== 3-Methyl-2-oxobutyric acid ==

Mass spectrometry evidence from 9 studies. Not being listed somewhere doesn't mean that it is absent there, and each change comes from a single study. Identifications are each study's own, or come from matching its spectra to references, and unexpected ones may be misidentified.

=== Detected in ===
  left ventricle (Homo sapiens)  3 studies
  right ventricle (Homo sapiens)  2 studies
  liver (Mus musculus)  2 studies
  cultured cells (Bacillus subtilis)  1 study
  blood plasma (Canis lupus familiaris)  1 study
  blood plasma (Homo sapiens)  1 study
  right atrium (Homo sapiens)  1 study
  heart (Mus musculus)  1 study
  cultured cells (Mycobacterium tuberculosis)  1 study

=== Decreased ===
  0.15 mM MnCl2 vs untreated, in Bacillus subtilis mneP mneS mutant cells grown in LB: 5.2x (n=3)
  0.15 mM MnCl2 vs untreated, in Bacillus subtilis yqgC sodA double mutant cells grown in LB: 6.5x (n=3)
  yqgC sodA mutant vs wild type, both with 0.15 mM MnCl2, in Bacillus subtilis yqgC sodA double mutant cells grown in LB vs Bacillus subtilis CU1065 cells grown in LB: 4.2x (n=3)
  0.15 mM MnCl2 for 60 min vs untreated, mneP mneS deletion, in Bacillus subtilis CU1065 cells grown in LB: 3.2x (n=3)
  0.15 mM MnCl2 for 60 min vs untreated, yqgC sodA deletion, in Bacillus subtilis CU1065 cells grown in LB: 4.3x (n=3)